# Mkl1 – MKL/myocardin-like protein 1 in Mus musculus [Q3U1I6]

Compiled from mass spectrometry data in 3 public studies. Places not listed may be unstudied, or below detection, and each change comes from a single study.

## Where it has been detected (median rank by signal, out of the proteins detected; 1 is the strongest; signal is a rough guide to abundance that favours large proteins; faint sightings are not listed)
MH22a cells	rank 3600 of 6300 (1 study)

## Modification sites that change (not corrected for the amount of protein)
S316 phosphorylation (D3YUG5): etoposide (0.5 µM, 4 h) vs untreated, in mouse embryonic stem cells grown in SILAC medium: 2.8-fold higher (n=2)
S320 phosphorylation (D3YUG5): etoposide (0.5 µM, 4 h) vs untreated, in mouse embryonic stem cells grown in SILAC medium: 2.3-fold lower (n=2)
S355 phosphorylation (Q3U1I6): 32 °C vs 37 °C, both in 350 mOsm/l medium, in quiescent primary lung fibroblasts from mice, grown to confluence in culture: 1.6-fold higher (n=2)
S492 phosphorylation (Q3U1I6): 32 °C vs 37 °C, both in 350 mOsm/l medium, in quiescent primary lung fibroblasts from mice, grown to confluence in culture: 2.3-fold higher (n=2)
S548 phosphorylation (Q3U1I6): 450 mOsm/l medium vs 350 mOsm/l control, both at 37 °C, in quiescent primary lung fibroblasts from mice, grown to confluence in culture: 1.4-fold lower (n=2)
S548 phosphorylation (Q3U1I6): 32 °C vs 37 °C, both in 350 mOsm/l medium, in quiescent primary lung fibroblasts from mice, grown to confluence in culture: 1.5-fold higher (n=2)
S605 phosphorylation (Q3U1I6): 32 °C vs 37 °C, both in 350 mOsm/l medium, in quiescent primary lung fibroblasts from mice, grown to confluence in culture: 1.7-fold higher (n=2)
S606 phosphorylation (Q3U1I6): 32 °C vs 37 °C, both in 350 mOsm/l medium, in quiescent primary lung fibroblasts from mice, grown to confluence in culture: 2.2-fold higher (n=2)
T488 phosphorylation (Q3U1I6): 32 °C vs 37 °C, both in 350 mOsm/l medium, in quiescent primary lung fibroblasts from mice, grown to confluence in culture: 2.4-fold higher (n=2)